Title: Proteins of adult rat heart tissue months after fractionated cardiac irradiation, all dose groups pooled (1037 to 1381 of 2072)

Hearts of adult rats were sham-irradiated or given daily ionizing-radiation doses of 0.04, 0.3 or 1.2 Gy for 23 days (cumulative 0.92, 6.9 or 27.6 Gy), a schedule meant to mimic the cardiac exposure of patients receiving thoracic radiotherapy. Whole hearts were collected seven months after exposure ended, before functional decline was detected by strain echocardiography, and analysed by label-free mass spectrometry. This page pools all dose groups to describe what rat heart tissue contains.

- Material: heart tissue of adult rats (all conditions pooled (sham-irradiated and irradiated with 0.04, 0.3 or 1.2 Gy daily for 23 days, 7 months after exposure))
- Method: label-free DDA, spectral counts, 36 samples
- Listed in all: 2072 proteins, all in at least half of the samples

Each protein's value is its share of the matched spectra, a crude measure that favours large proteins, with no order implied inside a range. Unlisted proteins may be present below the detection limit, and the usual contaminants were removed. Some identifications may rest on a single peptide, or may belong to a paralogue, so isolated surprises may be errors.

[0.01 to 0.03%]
{"gene name": "Abcb8", "description": "Mitochondrial potassium channel ATP-binding subunit"}
{"gene name": "Abhd14b", "description": "Putative protein-lysine deacylase ABHD14B"}
{"gene name": "Acp1", "description": "Low molecular weight phosphotyrosine protein phosphatase"}
{"gene name": "Actr3", "description": "Actin-related protein 3"}
{"gene name": "Afdn", "description": "Afadin"}
{"gene name": "Akr7a2", "description": "Aflatoxin B1 aldehyde reductase member 2"}
{"gene name": "Ankrd1", "description": "Ankyrin repeat domain-containing protein 1"}
{"gene name": "Anp32b", "description": "Acidic leucine-rich nuclear phosphoprotein 32 family member B"}
{"gene name": "Anpep", "description": "Aminopeptidase N"}
{"gene name": "Ap1b1", "description": "AP complex subunit beta"}
{"gene name": "Apoc1", "description": "Apolipoprotein C-I"}
{"gene name": "Aqp1", "description": "Aquaporin-1"}
{"gene name": "Arl8b", "description": "ADP-ribosylation factor-like protein 8B"}
{"gene name": "Arpc2", "description": "Actin-related protein 2/3 complex subunit 2"}
{"gene name": "Arpc4", "description": "Actin-related protein 2/3 complex subunit 4"}
{"gene name": "Asah1", "description": "Acid ceramidase"}
{"gene name": "Atp1b3", "description": "Sodium/potassium-transporting ATPase subunit beta-3"}
{"gene name": "Atp5mk", "description": "ATP synthase F(0) complex subunit k, mitochondrial"}
{"gene name": "Atp6v1g1", "description": "V-type proton ATPase subunit G"}
{"gene name": "Atxn2l", "description": "Ataxin 2-like"}
{"gene name": "Bag2", "description": "Bcl2-associated athanogene 2"}
{"gene name": "Bag6", "description": "Large proline-rich protein BAG6"}
{"gene name": "Bin1", "description": "Myc box-dependent-interacting protein 1"}
{"gene name": "Blvrb", "description": "Biliverdin reductase B"}
{"gene name": "Bmp10", "description": "Bone morphogenetic protein 10"}
{"gene name": "Bpnt1", "description": "3'(2'),5'-bisphosphate nucleotidase 1"}
{"gene name": "Ca2", "description": "Carbonic anhydrase 2"}
{"gene name": "Cap2", "description": "Adenylyl cyclase-associated protein 2"}
{"gene name": "Ccdc163", "description": "Coiled-coil domain-containing 163"}
{"gene name": "Cd99", "description": "CD99 molecule (Xg blood group)"}
{"gene name": "Cdc37", "description": "Hsp90 co-chaperone Cdc37"}
{"gene name": "Cdc5l", "description": "Cell division cycle 5-like protein"}
{"gene name": "Cetn2", "description": "Centrin 2"}
{"gene name": "Cfl2", "description": "Cofilin 2"}
{"gene name": "Chchd10", "description": "Coiled-coil-helix-coiled-coil-helix domain containing 10"}
{"gene name": "Chtopl1", "description": "Chromatin target of PRMT1-like 1"}
{"gene name": "Clic5", "description": "Chloride intracellular channel protein 5"}
{"gene name": "Cmbl", "description": "Carboxymethylenebutenolidase homolog"}
{"gene name": "Cnpy4", "description": "Canopy 4 homolog (Zebrafish)"}
{"gene name": "Coa3", "description": "Cytochrome C oxidase assembly factor 3"}
{"gene name": "Col18a1", "description": "Collagen type XVIII alpha 1 chain"}
{"gene name": "Col6a2", "description": "Collagen type VI alpha 2 chain"}
{"gene name": "Copb2", "description": "Coatomer subunit beta'"}
{"gene name": "Coq7", "description": "5-demethoxyubiquinone hydroxylase, mitochondrial"}
{"gene name": "Cox20", "description": "Cytochrome c oxidase assembly factor COX20"}
{"gene name": "Cox7a2l", "description": "Cytochrome c oxidase subunit 7A2-like"}
{"gene name": "Creb1", "description": "Cyclic AMP-responsive element-binding protein 1"}
{"gene name": "Csrp1", "description": "Cysteine and glycine-rich protein 1"}
{"gene name": "Cstb", "description": "Cystatin-B"}
{"gene name": "Ctsb", "description": "Cathepsin B"}
{"gene name": "Cuta", "description": "Protein CutA"}
{"gene name": "Cyb5a", "description": "Cytochrome b5"}
{"gene name": "Dars1", "description": "Aspartate--tRNA ligase, cytoplasmic"}
{"gene name": "Dctn1", "description": "Dynactin 1, isoform CRA_a"}
{"gene name": "Dcxr", "description": "L-xylulose reductase"}
{"gene name": "Ddah1", "description": "N(G),N(G)-dimethylarginine dimethylaminohydrolase 1"}
{"gene name": "Ddah2", "description": "Putative hydrolase DDAH2"}
{"gene name": "Ddx39b", "description": "Spliceosome RNA helicase Ddx39b"}
{"gene name": "Dek", "description": "Protein DEK"}
{"gene name": "Dguok", "description": "Deoxyguanosine kinase"}
{"gene name": "Dpp4", "description": "Dipeptidyl peptidase 4"}
{"gene name": "Dpy30", "description": "AIP1, isoform CRA_a"}
{"gene name": "Dpysl3", "description": "Dihydropyrimidinase-related protein 3"}
{"gene name": "Dtna", "description": "Dystrobrevin"}
{"gene name": "Dusp3", "description": "Dual-specificity phosphatase 3"}
{"gene name": "Dync1li1", "description": "Cytoplasmic dynein 1 light intermediate chain 1"}
{"gene name": "Dynll2", "description": "Dynein light chain 2, cytoplasmic"}
{"gene name": "Dynlrb1", "description": "Dynein light chain roadblock-type 1"}
{"gene name": "Eif3c", "description": "Eukaryotic translation initiation factor 3 subunit C"}
{"gene name": "Eif3f", "description": "Eukaryotic translation initiation factor 3 subunit F"}
{"gene name": "Eif4ebp1", "description": "Eukaryotic translation initiation factor 4E-binding protein 1"}
{"gene name": "Eloc", "description": "Elongin-C"}
{"gene name": "Emd", "description": "Emd protein"}
{"gene name": "Epdr1", "description": "Mammalian ependymin-related protein 1"}
{"gene name": "Ephx2", "description": "Bifunctional epoxide hydrolase 2"}
{"gene name": "Eprs", "description": "Glutamyl-prolyl-tRNA synthetase"}
{"gene name": "F1M4I1", "description": "Uncharacterized protein"}
{"gene name": "F2", "description": "Prothrombin"}
{"gene name": "Fam49b", "description": "Fam49b protein"}
{"gene name": "Fdx1", "description": "Adrenodoxin, mitochondrial"}
{"gene name": "Fech", "description": "Ferrochelatase"}
{"gene name": "Fermt2", "description": "Fermitin family homolog 2 (Drosophila)"}
{"gene name": "Fgg", "description": "Fibrinogen gamma chain"}
{"gene name": "Fhl2", "description": "Four and a half LIM domains protein 2"}
{"gene name": "Fhod3", "description": "Formin homology 2 domain-containing 3"}
{"gene name": "Fis1", "description": "Mitochondrial fission 1 protein"}
{"gene name": "Fundc2", "description": "FUN14 domain-containing 2"}
{"gene name": "Fxn", "description": "Frataxin, mitochondrial"}
{"gene name": "Gars1", "description": "Glycine--tRNA ligase"}
{"gene name": "Gatc", "description": "Glutamyl-tRNA(Gln) amidotransferase subunit C, mitochondrial"}
{"gene name": "Get3", "description": "ATPase Get3"}
{"gene name": "Gnb2", "description": "Guanine nucleotide-binding protein G(I)/G(S)/G(T) subunit beta-2"}
{"gene name": "Gng12", "description": "Guanine nucleotide-binding protein subunit gamma"}
{"gene name": "Golga3", "description": "Golgin A3"}
{"gene name": "Gosr2", "description": "Golgi SNAP receptor complex member 2"}
{"gene name": "Gsr", "description": "Glutathione reductase"}
{"gene name": "Gsta3", "description": "Glutathione S-transferase alpha-3"}
{"gene name": "Gstm1", "description": "Glutathione S-transferase Mu 1"}
{"gene name": "Gsto1", "description": "Glutathione S-transferase omega-1"}
{"gene name": "Gstt2", "description": "Glutathione S-transferase theta-2"}
{"gene name": "Guk1", "description": "Guanylate kinase 1"}
{"gene name": "Gypc", "description": "Glycophorin-C"}
{"gene name": "Hagh", "description": "Hydroxyacyl glutathione hydrolase"}
{"gene name": "Higd1a", "description": "HIG1 domain family member 1A, mitochondrial"}
{"gene name": "Hmbs", "description": "Porphobilinogen deaminase"}
{"gene name": "Hsd17b8", "description": "Estradiol 17-beta-dehydrogenase 8"}
{"gene name": "Hspa12b", "description": "Heat shock protein family A (Hsp70) member 12B"}
{"gene name": "Hsph1", "description": "Heat shock protein 105 kDa"}
{"gene name": "Hyi", "description": "Putative hydroxypyruvate isomerase"}
{"gene name": "Icam2", "description": "Intercellular adhesion molecule 2"}
{"gene name": "Ikbkg", "description": "NF-kappa-B essential modulator"}
{"gene name": "Isca2", "description": "Iron-sulfur cluster assembly 2"}
{"gene name": "Isoc2", "description": "Isochorismatase domain-containing protein 2"}
{"gene name": "Itih2", "description": "Inter-alpha-trypsin inhibitor heavy chain 2"}
{"gene name": "Jpt2", "description": "Jupiter microtubule associated homolog 2"}
{"gene name": "Kank3", "description": "Ankyrin repeat domain 47 (Predicted)"}
{"gene name": "Lamp1", "description": "Lysosome-associated membrane glycoprotein 1"}
{"gene name": "Lamp2", "description": "Lysosome-associated membrane glycoprotein 2"}
{"gene name": "Ldhd", "description": "Lactate dehydrogenase D"}
{"gene name": "LOC100360413", "description": "Elongation factor 1-alpha"}
{"gene name": "LOC100909878", "description": "40S ribosomal protein S15a-like"}
{"gene name": "LOC100911847", "description": "40S ribosomal protein S14"}
{"gene name": "LOC102553715", "description": "Microfibril associated protein 4"}
{"gene name": "LOC103692829", "description": "60S ribosomal protein L9 pseudogene"}
{"gene name": "LOC134480579", "description": "Large ribosomal subunit protein eL21"}
{"gene name": "LOC314140", "description": "Ribose-phosphate pyrophosphokinase I -like"}
{"gene name": "Lrrfip2", "description": "Leucine-rich repeat flightless-interacting protein 2"}
{"gene name": "Lypla1", "description": "Acyl-protein thioesterase 1"}
{"gene name": "Macf1", "description": "Microtubule-actin cross-linking factor 1"}
{"gene name": "Mpi", "description": "Mannose-6-phosphate isomerase"}
{"gene name": "Mrpl41", "description": "Large ribosomal subunit protein mL41"}
{"gene name": "Mrpl52", "description": "Mitochondrial ribosomal protein L52"}
{"gene name": "Mrpl54", "description": "Mitochondrial ribosomal protein L54"}
{"gene name": "Mrpl58", "description": "Mitochondrial ribosomal protein L58"}
{"gene name": "Mrps34", "description": "Mitochondrial ribosomal protein S34"}
{"gene name": "Myl12b", "description": "Myosin regulatory light chain 12B"}
{"gene name": "Nampt", "description": "Nicotinamide phosphoribosyltransferase"}
{"gene name": "Nans", "description": "N-acetylneuraminate synthase"}
{"gene name": "Nap1l1", "description": "Nucleosome assembly protein 1-like 1"}
{"gene name": "Nceh1", "description": "Neutral cholesterol ester hydrolase 1"}
{"gene name": "Ndufaf3", "description": "NADH dehydrogenase [ubiquinone] 1 alpha subcomplex assembly factor 3"}
{"gene name": "Ndufb2", "description": "NADH dehydrogenase (Ubiquinone) 1 beta subcomplex, 2 (Predicted), isoform CRA_b"}
{"gene name": "Nherf1", "description": "Na(+)/H(+) exchange regulatory cofactor NHE-RF1"}
{"gene name": "Nono", "description": "Non-POU domain-containing octamer-binding protein"}
{"gene name": "Npepl1", "description": "Aminopeptidase-like 1"}
{"gene name": "Nucks1", "description": "Nuclear ubiquitous casein and cyclin-dependent kinase substrate 1"}
{"gene name": "Nudt13", "description": "Nudix hydrolase 13"}
{"gene name": "Obscn", "description": "Obscurin, cytoskeletal calmodulin and titin-interacting RhoGEF"}
{"gene name": "Ola1", "description": "Obg-like ATPase 1"}
{"gene name": "Otub1", "description": "Ubiquitin thioesterase OTUB1"}
{"gene name": "Otud6b", "description": "OTU domain-containing 6B"}
{"gene name": "Pa2g4", "description": "Proliferation-associated protein 2G4"}
{"gene name": "Paics", "description": "Bifunctional phosphoribosylaminoimidazole carboxylase/phosphoribosylaminoimidazole succinocarboxamide synthetase"}
{"gene name": "Pak2", "description": "Serine/threonine-protein kinase PAK 2"}
{"gene name": "Pam16", "description": "Presequence translocase-associated motor 16"}
{"gene name": "Parva", "description": "Alpha-parvin"}
{"gene name": "Parvb", "description": "Parvin, beta"}
{"gene name": "Pcp4l1", "description": "Purkinje cell protein 4-like 1"}
{"gene name": "Pex19", "description": "Peroxisomal biogenesis factor 19"}
{"gene name": "Phpt1", "description": "Phosphohistidine phosphatase 1"}
{"gene name": "Pitpna", "description": "Phosphatidylinositol transfer protein alpha isoform"}
{"gene name": "Pitrm1", "description": "Pitrilysin metallepetidase 1 (Predicted)"}
{"gene name": "Pkp2", "description": "Plakophilin-2"}
{"gene name": "Plcb3", "description": "1-phosphatidylinositol 4,5-bisphosphate phosphodiesterase"}
{"gene name": "Plpbp", "description": "Pyridoxal phosphate homeostasis protein"}
{"gene name": "Polr2m", "description": "DNA-directed RNA polymerase II subunit GRINL1A"}
{"gene name": "Popdc1", "description": "Popeye domain-containing protein 1"}
{"gene name": "Por", "description": "NADPH--cytochrome P450 reductase"}
{"gene name": "Ppid", "description": "Peptidyl-prolyl cis-trans isomerase D"}
{"gene name": "Ppp1r11", "description": "E3 ubiquitin-protein ligase PPP1R11"}
{"gene name": "Ppp1r14b", "description": "Protein phosphatase 1 regulatory subunit 14B"}
{"gene name": "Ppp1r14c", "description": "Protein phosphatase 1 regulatory subunit 14C"}
{"gene name": "Ppp2cb", "description": "Serine/threonine-protein phosphatase 2A catalytic subunit beta isoform"}
{"gene name": "Ppp2r2a", "description": "Serine/threonine-protein phosphatase 2A 55 kDa regulatory subunit B alpha isoform"}
{"gene name": "Prkaa2", "description": "5'-AMP-activated protein kinase catalytic subunit alpha-2"}
{"gene name": "Psip1", "description": "PC4 and SFRS1 interacting protein 1"}
{"gene name": "Psma3", "description": "Proteasome subunit alpha type-3"}
{"gene name": "Psma4", "description": "Proteasome subunit alpha type-4"}
{"gene name": "Psmb4", "description": "Proteasome subunit beta"}
{"gene name": "Psmb7", "description": "Proteasome subunit beta type-7"}
{"gene name": "Psmc1", "description": "26S proteasome regulatory subunit 4"}
{"gene name": "Psmc2", "description": "26S proteasome regulatory subunit 7"}
{"gene name": "Psmd3", "description": "Proteasome (Prosome, macropain) 26S subunit, non-ATPase, 3"}
{"gene name": "Psmd6", "description": "Proteasome (Prosome, macropain) 26S subunit, non-ATPase, 6"}
{"gene name": "Psmd7", "description": "Proteasome (Prosome, macropain) 26S subunit, non-ATPase, 7 (Predicted)"}
{"gene name": "Ptbp1", "description": "Polypyrimidine tract-binding protein 1"}
{"gene name": "Ptges3", "description": "Prostaglandin E synthase 3"}
{"gene name": "Ptms", "description": "Parathymosin"}
{"gene name": "Purb", "description": "Transcriptional regulator protein Pur-beta"}
{"gene name": "Q642A4", "description": "UPF0598 protein C8orf82 homolog"}
{"gene name": "Q6AY72", "description": "UPF0449 protein C19orf25 homolog"}
{"gene name": "Rab10", "description": "RAB10, member RAS oncogene family"}
{"gene name": "Ranbp3", "description": "RAN-binding protein 3"}
{"gene name": "Rap1b", "description": "Ras-related protein Rap-1b"}
{"gene name": "Rbm3", "description": "RNA binding motif protein 3, isoform CRA_a"}
{"gene name": "Rbm38", "description": "RNA-binding motif protein 38"}
{"gene name": "Rbm8a", "description": "RNA-binding protein 8A"}
{"gene name": "Rbmx", "description": "RNA-binding motif protein, X chromosome"}
{"gene name": "RGD1559896", "description": "Similar to RIKEN cDNA 2310022B05"}
{"gene name": "Rmdn1", "description": "Regulator of microtubule dynamics protein 1"}
{"gene name": "Rpl13a", "description": "60S ribosomal protein L13a"}
{"gene name": "Rpl19", "description": "Large ribosomal subunit protein eL19"}
{"gene name": "Rpl23", "description": "Large ribosomal subunit protein uL14"}
{"gene name": "Rpl3", "description": "Large ribosomal subunit protein uL3"}
{"gene name": "Rpl30", "description": "Large ribosomal subunit protein eL30"}
{"gene name": "Rpl32", "description": "Large ribosomal subunit protein eL32"}
{"gene name": "Rpl36", "description": "60S ribosomal protein L36"}
{"gene name": "Rpn2", "description": "Dolichyl-diphosphooligosaccharide--protein glycosyltransferase subunit 2"}
{"gene name": "Rps11", "description": "Small ribosomal subunit protein uS17"}
{"gene name": "Rps24", "description": "40S ribosomal protein S24"}
{"gene name": "Rps28", "description": "Small ribosomal subunit protein eS28"}
{"gene name": "Rps6", "description": "Small ribosomal subunit protein eS6"}
{"gene name": "Rras", "description": "Ras-related protein R-Ras"}
{"gene name": "Rras2", "description": "RAS-related 2"}
{"gene name": "Rsu1", "description": "Ras suppressor protein 1"}
{"gene name": "Rtn2", "description": "Reticulon-2"}
{"gene name": "S100a1", "description": "Protein S100-A1"}
{"gene name": "Saa4", "description": "Serum amyloid A protein"}
{"gene name": "Scamp3", "description": "Secretory carrier-associated membrane protein"}
{"gene name": "Scn4b", "description": "Sodium channel regulatory subunit beta-4"}
{"gene name": "Sdcbp", "description": "Syntenin-1"}
{"gene name": "Sdhaf4", "description": "RCG43539, isoform CRA_a"}
{"gene name": "Sec31a", "description": "Protein transport protein Sec31A"}
{"gene name": "Sept7", "description": "Septin-7"}
{"gene name": "Septin11", "description": "Septin-11"}
{"gene name": "Septin2", "description": "Septin-2"}
{"gene name": "Serpina3n", "description": "Serine protease inhibitor A3N"}
{"gene name": "Serpind1", "description": "Heparin cofactor 2"}
{"gene name": "Sfpq", "description": "Splicing factor proline and glutamine rich"}
{"gene name": "Sfr1", "description": "Swi5-dependent recombination DNA repair protein 1 homolog"}
{"gene name": "Sgcg", "description": "Sarcoglycan, gamma"}
{"gene name": "Sh3bgrl", "description": "SH3 domain-binding glutamic acid-rich-like protein"}
{"gene name": "Sh3bgrl3", "description": "SH3 domain-binding glutamic acid-rich-like protein 3"}
{"gene name": "Sh3glb1", "description": "Endophilin-B1"}
{"gene name": "Shmt2", "description": "Serine hydroxymethyltransferase"}
{"gene name": "Sirt5", "description": "NAD-dependent protein deacylase sirtuin-5, mitochondrial"}
{"gene name": "Slc16a1", "description": "Monocarboxylate transporter 1"}
{"gene name": "Slc2a4", "description": "Solute carrier family 2, facilitated glucose transporter member 4"}
{"gene name": "Slirp", "description": "RCG20695, isoform CRA_b"}
{"gene name": "Slk", "description": "RCG57812, isoform CRA_b"}
{"gene name": "Snap29", "description": "Synaptosomal-associated protein 29"}
{"gene name": "Spag7", "description": "Sperm-associated antigen 7"}
{"gene name": "Spryd4", "description": "SPRY domain-containing protein 4"}
{"gene name": "Ssbp1", "description": "Single-stranded DNA-binding protein, mitochondrial"}
{"gene name": "Ssr1", "description": "Translocon-associated protein subunit alpha"}
{"gene name": "Stoml2", "description": "Stomatin-like protein 2, mitochondrial"}
{"gene name": "Thrap3", "description": "Thyroid hormone receptor-associated protein 3"}
{"gene name": "Thy1", "description": "Thy-1 membrane glycoprotein"}
{"gene name": "Tmem126a", "description": "Transmembrane protein 126A"}
{"gene name": "Tmem38a", "description": "Transmembrane protein 38a (Predicted), isoform CRA_b"}
{"gene name": "Tmem65", "description": "Transmembrane protein 65"}
{"gene name": "Tnrc6b", "description": "Trinucleotide repeat-containing adaptor 6B"}
{"gene name": "Tollip", "description": "Toll-interacting protein"}
{"gene name": "Tomm5", "description": "RCG54790, isoform CRA_c"}
{"gene name": "Tomm7", "description": "Translocase of outer mitochondrial membrane 7"}
{"gene name": "Tomm70", "description": "Mitochondrial import receptor subunit TOM70"}
{"gene name": "Tubb2a", "description": "Tubulin beta-2A chain"}
{"gene name": "Txndc17", "description": "Thioredoxin domain-containing 17"}
{"gene name": "Txndc5", "description": "Thioredoxin domain-containing protein 5"}
{"gene name": "Txnl1", "description": "Thioredoxin-like protein 1"}
{"gene name": "Ubxn1", "description": "UBX domain-containing protein 1"}
{"gene name": "Ufm1", "description": "Ubiquitin-fold modifier 1"}
{"gene name": "Unc45b", "description": "Unc-45 myosin chaperone B"}
{"gene name": "Uso1", "description": "General vesicular transport factor p115"}
{"gene name": "Vamp1", "description": "Vesicle-associated membrane protein 1"}
{"gene name": "Vamp2", "description": "Vesicle-associated membrane protein 2"}
{"gene name": "Vwa8", "description": "von Willebrand factor A domain-containing 8"}
{"gene name": "Zdhhc5", "description": "Palmitoyltransferase ZDHHC5"}

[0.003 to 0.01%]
{"gene": "A0A0G2JY70", "protein name": "Uncharacterized protein"}
{"gene": "A0A0G2KB28", "protein name": "Uncharacterized protein"}
{"gene": "Abcf1", "protein name": "ATP-binding cassette sub-family F member 1"}
{"gene": "Abhd11", "protein name": "Abhydrolase domain-containing 11"}
{"gene": "Acadsb", "protein name": "Short/branched chain specific acyl-CoA dehydrogenase, mitochondrial"}
{"gene": "Actr1a", "protein name": "Alpha-centractin"}
{"gene": "Atp1a2", "protein name": "Sodium/potassium-transporting ATPase subunit alpha-2"}
{"gene": "Atp6v1b2", "protein name": "V-type proton ATPase subunit B, brain isoform"}
{"gene": "Bckdk", "protein name": "Branched-chain alpha-ketoacid dehydrogenase kinase"}
{"gene": "Blmh", "protein name": "Bleomycin hydrolase"}
{"gene": "Ccdc58", "protein name": "Coiled-coil domain containing 58 (Predicted), isoform CRA_c"}
{"gene": "Cfd", "protein name": "Complement factor D"}
{"gene": "Clec3b", "protein name": "C-type lectin domain family 3, member B"}
{"gene": "Cnn1", "protein name": "Calponin-1"}
{"gene": "Cops8", "protein name": "COP9 signalosome complex subunit 8"}
{"gene": "Coq3", "protein name": "Ubiquinone biosynthesis O-methyltransferase, mitochondrial"}
{"gene": "Cpeb3", "protein name": "Cytoplasmic polyadenylation element-binding protein 3"}
{"gene": "Cul5", "protein name": "Cullin-5"}
{"gene": "Dhrs7c", "protein name": "Dehydrogenase/reductase SDR family member 7C"}
{"gene": "Dnajb2", "protein name": "DnaJ heat shock protein family (Hsp40) member B2"}
{"gene": "Dr1", "protein name": "Protein Dr1"}
{"gene": "Eif2s1", "protein name": "Eukaryotic translation initiation factor 2 subunit 1"}
{"gene": "Eif2s3", "protein name": "Eukaryotic translation initiation factor 2 subunit 3, X-linked"}
{"gene": "Eif3g", "protein name": "Eukaryotic translation initiation factor 3 subunit G"}
{"gene": "F1M0N4", "protein name": "Uncharacterized protein"}
{"gene": "Fuom", "protein name": "Fucose mutarotase-like"}
{"gene": "Gap43", "protein name": "Neuromodulin"}
{"gene": "Gnao1", "protein name": "Guanine nucleotide-binding protein G(o) subunit alpha"}
{"gene": "Hnrnpf", "protein name": "Heterogeneous nuclear ribonucleoprotein F"}
{"gene": "Ilf3", "protein name": "Interleukin enhancer-binding factor 3"}
{"gene": "Ipo7", "protein name": "Importin 7"}
{"gene": "Itpa", "protein name": "Inosine triphosphate pyrophosphatase"}
{"gene": "Kars1", "protein name": "Lysine--tRNA ligase"}
{"gene": "Klc1", "protein name": "Kinesin light chain 1"}
{"gene": "Kpna4", "protein name": "Importin subunit alpha"}
{"gene": "Lmcd1", "protein name": "LIM and cysteine-rich domains 1"}
{"gene": "LOC100910708", "protein name": "Aldose reductase-related protein 1-like"}
{"gene": "LOC100911422", "protein name": "Nuclear migration protein nudC-like"}
{"gene": "LOC102556337", "protein name": "Mitochondrial fission factor"}
{"gene": "LOC103689954", "protein name": "Ectonucleoside triphosphate diphosphohydrolase 1"}
{"gene": "M0R7Z0", "protein name": "Uncharacterized protein"}
{"gene": "Macroh2a1", "protein name": "Core histone macro-H2A.1"}
{"gene": "Mapk14", "protein name": "Mitogen-activated protein kinase"}
{"gene": "Micall1", "protein name": "MICAL-like protein 1"}
{"gene": "Mrpl49", "protein name": "Large ribosomal subunit protein mL49"}
{"gene": "Mt-co1", "protein name": "Cytochrome c oxidase subunit 1"}
{"gene": "Nenf", "protein name": "Neudesin"}
{"gene": "Nrap", "protein name": "Nebulin-related-anchoring protein"}
{"gene": "Nufip2", "protein name": "Nuclear FMR1-interacting protein 2"}
{"gene": "Ostf1", "protein name": "Osteoclast-stimulating factor 1"}
{"gene": "Pafah1b2", "protein name": "Platelet-activating factor acetylhydrolase IB subunit alpha2"}
{"gene": "Pcbd2", "protein name": "Pterin-4 alpha-carbinolamine dehydratase 2"}
{"gene": "Pdlim7", "protein name": "PDZ and LIM domain protein 7"}
{"gene": "Pdpr", "protein name": "Pyruvate dehydrogenase phosphatase regulatory subunit"}
{"gene": "Ppp3r1", "protein name": "Calcineurin subunit B type 1"}
{"gene": "Prkag1", "protein name": "5'-AMP-activated protein kinase subunit gamma-1"}
{"gene": "Prpsap2", "protein name": "Phosphoribosyl pyrophosphate synthase-associated protein 2"}
{"gene": "Psmd14", "protein name": "Proteasome (Prosome, macropain) 26S subunit, non-ATPase, 14"}
{"gene": "Ptpmt1", "protein name": "Phosphatidylglycerophosphatase and protein-tyrosine phosphatase 1"}
{"gene": "Rala", "protein name": "Ras-related protein Ral-A"}
{"gene": "Rpl11", "protein name": "60S ribosomal protein L11"}
{"gene": "Rpl12", "protein name": "Large ribosomal subunit protein uL11"}
{"gene": "Rpl8", "protein name": "Large ribosomal subunit protein uL2"}
{"gene": "Rps12", "protein name": "Small ribosomal subunit protein eS12"}
{"gene": "S100a13", "protein name": "S100 calcium-binding protein A13"}
{"gene": "Sart1", "protein name": "U4/U6.U5 tri-snRNP-associated protein 1"}
{"gene": "Scrn3", "protein name": "Secernin 3"}
{"gene": "Sdhd", "protein name": "Succinate dehydrogenase [ubiquinone] cytochrome b small subunit, mitochondrial"}
{"gene": "Snw1", "protein name": "SNW domain-containing 1"}
{"gene": "Stat3", "protein name": "Signal transducer and activator of transcription 3"}
{"gene": "Stx16", "protein name": "Syntaxin 16"}
{"gene": "Taldo1", "protein name": "Transaldolase"}
{"gene": "Tmed10", "protein name": "Transmembrane emp24 domain-containing protein 10"}
{"gene": "Tor1aip1", "protein name": "Torsin-1A-interacting protein 1"}
{"gene": "Txnrd1", "protein name": "Thioredoxin reductase 1, cytoplasmic"}
{"gene": "Ube2m", "protein name": "Ubiquitin-conjugating enzyme E2M"}
{"gene": "Ubl4a", "protein name": "Ubiquitin-like protein 4A"}